NONO – Non-POU domain containing octamer binding in Sus scrofa

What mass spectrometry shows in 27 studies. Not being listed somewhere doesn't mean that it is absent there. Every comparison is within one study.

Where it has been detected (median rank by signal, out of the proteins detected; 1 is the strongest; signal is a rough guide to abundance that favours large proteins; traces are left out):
granulosa cells: no. 56 of 3700 (2 studies, 35 to 76)
pancreatic ductal organoids: no. 160 of 8300 (1 study)
ileum: no. 130 of 3300 (1 study)
peripheral blood mononuclear cells: no. 150 of 2800 (1 study)
endometrium: no. 200 of 5100 (1 study)
IPEC-J2 cells: no. 180 of 2000 (1 study)
lung: no. 270 of 4600 (1 study)
IPEC-J2 cells (Sus scrofa with Salmonella enterica): no. 200 of 2100 (1 study)
lung: no. 380 of 6100 (1 study)
cecum: no. 300 of 3500 (1 study)
pancreas: no. 460 of 6500 (2 studies, 250 to 670)
stomach pylorus: no. 320 of 3000 (1 study)
jejunum: no. 340 of 3500 (1 study)
proximal colon: no. 350 of 3500 (1 study)
right ventricle: no. 420 of 5000 (1 study)
left ventricle: no. 420 of 5000 (1 study)
right atrium: no. 430 of 5200 (1 study)
duodenum: no. 360 of 3500 (1 study)
stomach fundus: no. 310 of 2400 (1 study)
left atrium: no. 480 of 5200 (1 study)
anterior pituitary cells: no. 570 of 6400 (1 study)
distal colon: no. 490 of 3200 (1 study)
breast: no. 410 of 2200 (1 study)
longissimus dorsi muscle: no. 640 of 5100 (1 study)
bladder urothelium: no. 210 of 490 (1 study)
pituitary gland: no. 790 of 6400 (1 study)
glomerulus: no. 440 of 1400 (1 study)
kidney: no. 700 of 3300 (1 study)
liver: no. 760 of 3700 (2 studies, 480 to 1000)
cerebral cortex: no. 930 of 4600 (1 study)
caudate nucleus: no. 1100 of 5100 (1 study)
artery: no. 940 of 2100 (1 study)
heart left ventricle: no. 1300 of 3500 (1 study)
skeletal muscle: no. 1300 of 3000 (1 study)
jejunum (Sus scrofa domesticus with Porcine epidemic diarrhea virus): no. 830 of 1300 (1 study)
jejunum: no. 920 of 1300 (1 study)
vocal fold: no. 1000 of 1600 (1 study)
heart: no. 1500 of 2400 (1 study)

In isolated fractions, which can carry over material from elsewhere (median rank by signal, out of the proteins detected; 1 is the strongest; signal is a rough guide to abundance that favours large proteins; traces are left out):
artery, decellularized extracellular matrix: no. 370 of 2400 (1 study)

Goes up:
Duchenne muscular dystrophy model (DMD exon 52 deletion) vs wild type [skeletal muscle (tibialis cranialis) of 3.5-month-old pigs]: 1.7× (n=3)

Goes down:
6 months vs 0 months old, large-body Lijiang pigs [longissimus dorsi muscle of large-body Lijiang pigs]: 3× (n=3)
6 months vs 0 months old, small-body Lijiang pigs [longissimus dorsi muscle of small-body Lijiang pigs]: 2.2× (n=3)